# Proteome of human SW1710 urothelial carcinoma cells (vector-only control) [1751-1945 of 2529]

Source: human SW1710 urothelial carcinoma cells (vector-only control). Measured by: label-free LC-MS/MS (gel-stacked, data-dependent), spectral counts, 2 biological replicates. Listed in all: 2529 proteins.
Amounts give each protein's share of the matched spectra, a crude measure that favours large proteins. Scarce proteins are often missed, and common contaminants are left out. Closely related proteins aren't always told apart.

gene,accession,description,share (ppm),found in
RPP30,P78346,Ribonuclease P protein subunit p30,140,2/2
MMUT,P22033,"Methylmalonyl-CoA mutase, mitochondrial",140,2/2
HSD17B12,Q53GQ0,Very-long-chain 3-oxoacyl-CoA reductase,140,2/2
HSPBP1,Q9NZL4,Hsp70-binding protein 1,140,2/2
EPHB2,P29323,Ephrin type-B receptor 2,140,2/2
SRSF3,P84103,Serine/arginine-rich splicing factor 3,140,2/2
UBA3,Q8TBC4,NEDD8-activating enzyme E1 catalytic subunit,140,2/2
ACADSB,P45954,"Short/branched chain specific acyl-CoA dehydrogenase, mitochondrial",140,2/2
NDUFV2,P19404,"NADH dehydrogenase [ubiquinone] flavoprotein 2, mitochondrial",140,2/2
MRPS18B,Q9Y676,Small ribosomal subunit protein mS40,140,2/2
GIPC1,O14908,PDZ domain-containing protein GIPC1,140,2/2
TMEM214,Q6NUQ4,Transmembrane protein 214,140,2/2
YBX3,P16989,Y-box-binding protein 3,140,2/2
EBNA1BP2,Q99848,Probable rRNA-processing protein EBP2,140,2/2
GDI1,P31150,Rab GDP dissociation inhibitor alpha,140,2/2
PITPNB,P48739,Phosphatidylinositol transfer protein beta isoform,140,2/2
VPS4B,O75351,Vacuolar protein sorting-associated protein 4B,140,2/2
NSUN5,Q96P11,28S rRNA (cytosine-C(5))-methyltransferase,140,2/2
AKR1A1,P14550,Aldo-keto reductase family 1 member A1,140,2/2
RBM4,Q9BWF3,RNA-binding protein 4,140,2/2
OXSR1,O95747,Serine/threonine-protein kinase OSR1,140,2/2
ERAL1,O75616,"GTPase Era, mitochondrial",140,2/2
PSMF1,Q92530,Proteasome inhibitor PI31 subunit,140,2/2
SNX5,Q9Y5X3,Sorting nexin-5,140,2/2
VPS13C,Q709C8,Intermembrane lipid transfer protein VPS13C,140,2/2
GLA,P06280,Alpha-galactosidase A,140,2/2
SIN3A,Q96ST3,Paired amphipathic helix protein Sin3a,140,2/2
ARF4,P18085,ADP-ribosylation factor 4,140,2/2
SNTB2,Q13425,Beta-2-syntrophin,140,2/2
DDX47,Q9H0S4,Probable ATP-dependent RNA helicase DDX47,140,2/2
CUL4A,Q13619,Cullin-4A,140,2/2
BLVRA,P53004,Biliverdin reductase A,140,2/2
RAB32,Q13637,Ras-related protein Rab-32,140,2/2
DKC1,O60832,H/ACA ribonucleoprotein complex subunit DKC1,140,2/2
ASCC2,Q9H1I8,Activating signal cointegrator 1 complex subunit 2,140,2/2
ZMPSTE24,O75844,CAAX prenyl protease 1 homolog,140,2/2
THOC5,Q13769,THO complex subunit 5,140,2/2
COPE,O14579,Coatomer subunit epsilon,140,2/2
MET,P08581,Hepatocyte growth factor receptor,140,2/2
PPM1G,O15355,Protein phosphatase 1G,140,2/2
GOLPH3,Q9H4A6,Golgi phosphoprotein 3,140,2/2
YTHDF2,Q9Y5A9,YTH domain-containing family protein 2,140,2/2
APP,P05067,Amyloid-beta precursor protein,140,2/2
MYO1E,Q12965,Unconventional myosin-Ie,140,2/2
PPM1B,O75688,Protein phosphatase 1B,140,2/2
ADGRL2,O95490,Adhesion G protein-coupled receptor L2,140,2/2
TCOF1,Q13428,Treacle protein,140,2/2
CPSF6,Q16630,Cleavage and polyadenylation specificity factor subunit 6,140,2/2
POGZ,Q7Z3K3,Pogo transposable element with ZNF domain,140,2/2
NFYC,Q13952,Nuclear transcription factor Y subunit gamma,140,2/2
TOR3A,Q9H497,Torsin-3A,140,2/2
WNK1,Q9H4A3,Serine/threonine-protein kinase WNK1,140,2/2
MON2,Q7Z3U7,Protein MON2 homolog,140,2/2
REPS1,Q96D71,RalBP1-associated Eps domain-containing protein 1,140,2/2
ERH,P84090,Enhancer of rudimentary homolog,140,2/2
METTL13,Q8N6R0,eEF1A lysine and N-terminal methyltransferase,140,2/2
LIMA1,Q9UHB6,LIM domain and actin-binding protein 1,140,2/2
SPRYD4,Q8WW59,SPRY domain-containing protein 4,140,2/2
ATP6V1E1,P36543,V-type proton ATPase subunit E 1,140,2/2
HNRNPH2,P55795,Heterogeneous nuclear ribonucleoprotein H2,140,2/2
TP53,P04637,Cellular tumor antigen p53,140,2/2
TSPO,P30536,Translocator protein,140,1/2
BTF3,P20290,Transcription factor BTF3,120,1/2
BAG6,P46379,Large proline-rich protein BAG6,120,1/2
TUBG1,P23258,Tubulin gamma-1 chain,120,1/2
PUS7,Q96PZ0,Pseudouridylate synthase 7 homolog,120,1/2
VLDLR,P98155,Very low-density lipoprotein receptor,120,1/2
RPL31,P62899,Large ribosomal subunit protein eL31,120,2/2
GGT7,Q9UJ14,Glutathione hydrolase 7,120,2/2
EXOSC5,Q9NQT4,Exosome complex component RRP46,120,2/2
OGA,O60502,Protein O-GlcNAcase,120,2/2
IDI1,Q13907,Isopentenyl-diphosphate Delta-isomerase 1,120,2/2
ARFIP1,P53367,Arfaptin-1,120,2/2
SLC16A3,O15427,Monocarboxylate transporter 4,120,2/2
CTNNBL1,Q8WYA6,Beta-catenin-like protein 1,120,2/2
LAS1L,Q9Y4W2,Ribosomal biogenesis protein LAS1L,120,2/2
SERPINB1,P30740,Leukocyte elastase inhibitor,120,2/2
DHX16,O60231,Pre-mRNA-splicing factor ATP-dependent RNA helicase DHX16,120,2/2
PPIG,Q13427,Peptidyl-prolyl cis-trans isomerase G,120,2/2
NUP58,Q9BVL2,Nucleoporin p58/p45,120,2/2
UQCRB,P14927,Cytochrome b-c1 complex subunit 7,120,2/2
STAM2,O75886,Signal transducing adapter molecule 2,120,2/2
SLC6A6,P31641,Sodium- and chloride-dependent taurine transporter,120,2/2
LAMTOR3,Q9UHA4,Ragulator complex protein LAMTOR3,120,2/2
RBMS2,Q15434,"RNA-binding motif, single-stranded-interacting protein 2",120,2/2
IMPDH1,P20839,Inosine-5'-monophosphate dehydrogenase 1,120,2/2
DOCK7,Q96N67,Dedicator of cytokinesis protein 7,120,2/2
ARMC10,Q8N2F6,Armadillo repeat-containing protein 10,120,2/2
UBE2M,P61081,NEDD8-conjugating enzyme Ubc12,120,2/2
SPTLC3,Q9NUV7,Serine palmitoyltransferase 3,120,2/2
RAB9A,P51151,Ras-related protein Rab-9A,120,2/2
NEFL,P07196,Neurofilament light polypeptide,120,2/2
ARF6,P62330,ADP-ribosylation factor 6,120,2/2
RPAP3,Q9H6T3,RNA polymerase II-associated protein 3,120,2/2
PSIP1,O75475,PC4 and SFRS1-interacting protein,120,2/2
SFN,P31947,14-3-3 protein sigma,120,2/2
PHF14,O94880,PHD finger protein 14,120,2/2
NUP35,Q8NFH5,Nucleoporin NUP35,120,2/2
PNPLA6,Q8IY17,Patatin-like phospholipase domain-containing protein 6,120,2/2
PTBP3,O95758,Polypyrimidine tract-binding protein 3,120,2/2
SLC4A1AP,Q9BWU0,Kanadaptin,120,2/2
BCHE,P06276,Cholinesterase,120,2/2
MCAT,Q8IVS2,"Malonyl-CoA-acyl carrier protein transacylase, mitochondrial",120,2/2
GTPBP10,A4D1E9,GTP-binding protein 10,120,2/2
PURB,Q96QR8,Transcriptional regulator protein Pur-beta,120,2/2
ATP6V1C1,P21283,V-type proton ATPase subunit C 1,120,2/2
RALY,Q9UKM9,RNA-binding protein Raly,120,2/2
RALA,P11233,Ras-related protein Ral-A,120,2/2
SRSF10,O75494,Serine/arginine-rich splicing factor 10,120,2/2
RCC1L,Q96I51,RCC1-like G exchanging factor-like protein,120,2/2
NFKB1,P19838,Nuclear factor NF-kappa-B p105 subunit,120,2/2
COPS6,Q7L5N1,COP9 signalosome complex subunit 6,120,2/2
TFB1M,Q8WVM0,"Dimethyladenosine transferase 1, mitochondrial",120,2/2
NDUFS8,O00217,"NADH dehydrogenase [ubiquinone] iron-sulfur protein 8, mitochondrial",120,2/2
RAB13,P51153,Ras-related protein Rab-13,120,2/2
ALDH1L1,O75891,Cytosolic 10-formyltetrahydrofolate dehydrogenase,120,2/2
UBE4A,Q14139,Ubiquitin conjugation factor E4 A,120,2/2
CDC42BPB,Q9Y5S2,Serine/threonine-protein kinase MRCK beta,120,2/2
SUGT1,Q9Y2Z0,Protein SGT1 homolog,120,2/2
PACS1,Q6VY07,Phosphofurin acidic cluster sorting protein 1,120,2/2
NUDCD3,Q8IVD9,NudC domain-containing protein 3,120,2/2
INTS5,Q6P9B9,Integrator complex subunit 5,120,2/2
RNF20,Q5VTR2,E3 ubiquitin-protein ligase BRE1A,120,2/2
TRIP10,Q15642,Cdc42-interacting protein 4,120,2/2
PROCR,Q9UNN8,Endothelial protein C receptor,120,2/2
NEDD4L,Q96PU5,E3 ubiquitin-protein ligase NEDD4-like,120,2/2
WDR18,Q9BV38,WD repeat-containing protein 18,120,2/2
ARID1A,O14497,AT-rich interactive domain-containing protein 1A,120,2/2
IRF2BPL,Q9H1B7,Probable E3 ubiquitin-protein ligase IRF2BPL,120,2/2
INTS14,Q96SY0,Integrator complex subunit 14,110,2/2
LEMD3,Q9Y2U8,Inner nuclear membrane protein Man1,110,2/2
PISD,Q9UG56,"Phosphatidylserine decarboxylase proenzyme, mitochondrial",110,2/2
YKT6,O15498,Synaptobrevin homolog YKT6,110,2/2
IFI16,Q16666,Gamma-interferon-inducible protein 16,110,2/2
ARL3,P36405,ADP-ribosylation factor-like protein 3,110,2/2
KIFBP,Q96EK5,KIF-binding protein,110,2/2
YME1L1,Q96TA2,ATP-dependent zinc metalloprotease YME1L1,110,2/2
QKI,Q96PU8,KH domain-containing RNA-binding protein QKI,110,2/2
FASTKD2,Q9NYY8,"FAST kinase domain-containing protein 2, mitochondrial",110,2/2
HTRA2,O43464,"Serine protease HTRA2, mitochondrial",110,2/2
ALDH6A1,Q02252,"Methylmalonate-semialdehyde/malonate-semialdehyde dehydrogenase [acylating], mitochondrial",110,2/2
MICOS13,Q5XKP0,MICOS complex subunit MIC13,110,2/2
SQLE,Q14534,Squalene monooxygenase,110,2/2
ADAM9,Q13443,Disintegrin and metalloproteinase domain-containing protein 9,110,2/2
LSM8,O95777,U6 snRNA-associated Sm-like protein LSm8,110,2/2
NME3,Q13232,Nucleoside diphosphate kinase 3,110,2/2
NBN,O60934,Nibrin,110,2/2
RBPMS,Q93062,RNA-binding protein with multiple splicing,110,2/2
PLAA,Q9Y263,Phospholipase A-2-activating protein,110,2/2
FAF1,Q9UNN5,FAS-associated factor 1,110,2/2
ABHD11,Q8NFV4,sn-1-specific diacylglycerol lipase ABHD11,110,2/2
CDK6,Q00534,Cyclin-dependent kinase 6,110,2/2
HACL1,Q9UJ83,2-hydroxyacyl-CoA lyase 1,110,2/2
TLE3,Q04726,Transducin-like enhancer protein 3,110,2/2
DAG1,Q14118,Dystroglycan 1,110,2/2
NDUFA12,Q9UI09,NADH dehydrogenase [ubiquinone] 1 alpha subcomplex subunit 12,110,2/2
FBXO7,Q9Y3I1,F-box only protein 7,110,2/2
NUBP2,Q9Y5Y2,Cytosolic Fe-S cluster assembly factor NUBP2,110,2/2
VAMP3,Q15836,Vesicle-associated membrane protein 3,110,2/2
MTHFD2,P13995,"Bifunctional methylenetetrahydrofolate dehydrogenase/cyclohydrolase, mitochondrial",110,2/2
HTATSF1,O43719,17S U2 SnRNP complex component HTATSF1,110,2/2
GPS1,Q13098,COP9 signalosome complex subunit 1,110,2/2
SF3B4,Q15427,Splicing factor 3B subunit 4,110,2/2
CAMK2G,Q13555,Calcium/calmodulin-dependent protein kinase type II subunit gamma,110,2/2
SH3BP4,Q9P0V3,SH3 domain-binding protein 4,110,2/2
DEK,P35659,Protein DEK,110,2/2
MTA3,Q9BTC8,Metastasis-associated protein MTA3,110,2/2
SUN1,O94901,SUN domain-containing protein 1,110,2/2
EPS15L1,Q9UBC2,Epidermal growth factor receptor substrate 15-like 1,110,2/2
MICU1,Q9BPX6,"Calcium uptake protein 1, mitochondrial",110,2/2
COPS7A,Q9UBW8,COP9 signalosome complex subunit 7a,110,2/2
CLDN2,P57739,Claudin-2,110,2/2
TFG,Q92734,Protein TFG,110,2/2
UFC1,Q9Y3C8,Ubiquitin-fold modifier-conjugating enzyme 1,110,2/2
CRIP2,P52943,Cysteine-rich protein 2,110,2/2
GTPBP4,Q9BZE4,GTP-binding protein 4,110,2/2
ASAH1,Q13510,Acid ceramidase,110,2/2
MRPL16,Q9NX20,Large ribosomal subunit protein uL16m,110,2/2
RUFY1,Q96T51,RUN and FYVE domain-containing protein 1,110,2/2
CHID1,Q9BWS9,Chitinase domain-containing protein 1,110,2/2
PPP4R3A,Q6IN85,Serine/threonine-protein phosphatase 4 regulatory subunit 3A,110,2/2
MFN1,Q8IWA4,Mitofusin-1,110,2/2
SLK,Q9H2G2,STE20-like serine/threonine-protein kinase,110,2/2
SRM,P19623,Spermidine synthase,110,2/2
P4HTM,Q9NXG6,Transmembrane prolyl 4-hydroxylase,110,2/2
CDC40,O60508,Pre-mRNA-processing factor 17,110,2/2
MBD2,Q9UBB5,Methyl-CpG-binding domain protein 2,110,2/2
UBXN4,Q92575,UBX domain-containing protein 4,110,2/2
GNAI1,P63096,Guanine nucleotide-binding protein G(i) subunit alpha-1,110,2/2
ODR4,Q5SWX8,Protein odr-4 homolog,110,2/2
FLRT3,Q9NZU0,Leucine-rich repeat transmembrane protein FLRT3,110,2/2
MPRIP,Q6WCQ1,Myosin phosphatase Rho-interacting protein,110,2/2
SMARCB1,Q12824,SWI/SNF-related matrix-associated actin-dependent regulator of chromatin subfamily B member 1,110,2/2
CNTNAP1,P78357,Contactin-associated protein 1,110,2/2
RNPS1,Q15287,RNA-binding protein with serine-rich domain 1,110,2/2